Arabidopsis thaliana Transmembrane 9 superfamily member 7 (TMN7)

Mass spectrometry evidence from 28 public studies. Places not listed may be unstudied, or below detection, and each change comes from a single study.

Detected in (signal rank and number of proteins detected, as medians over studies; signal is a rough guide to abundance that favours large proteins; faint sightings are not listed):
seed; #2400 of 7800 (1 study)
cultured cells; #2000 of 5100 (2 studies, 1700 to 2300)
rosette; #2100 of 4600 (2 studies, 1500 to 2800)
leaf epidermis; #2000 of 3700 (1 study)
seedling; #2200 of 4000 (7 studies, 1700 to 3700)
root; #2600 of 5700 (6 studies, 1400 to 3900)
cell suspension culture; #2600 of 4800 (1 study)
whole plant; #2900 of 5100 (2 studies, 2000 to 3900)
leaf; #2500 of 3700 (3 studies, 2100 to 2900)
shoot; #3500 of 6000 (3 studies, 2100 to 4200)

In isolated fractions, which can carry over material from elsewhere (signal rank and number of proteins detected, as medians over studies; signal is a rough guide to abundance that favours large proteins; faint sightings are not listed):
root, plasma membrane; #200 of 4800 (1 study)
seed, monosomes; #570 of 6300 (1 study)
shoot, thylakoids; #390 of 2600 (1 study)
seed, polysomes; #580 of 5300 (1 study)

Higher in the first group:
chloroplasts isolated from Arabidopsis thaliana Col-0 plants | low light vs medium light growth | 7.2× (n=4)

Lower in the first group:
seeds of Arabidopsis thaliana accession Col-0 | imbibed (48 h) vs after-ripened seeds, monosomal fraction | 5.5× (n=3)
seeds of Arabidopsis thaliana accession Cvi-0 | imbibed (48 h) vs after-ripened seeds, monosomal fraction | 6.7× (n=3)
Arabidopsis thaliana plants | nitrogen starvation vs control with nitrogen, in atg7 knockout | 2.1× (n=4)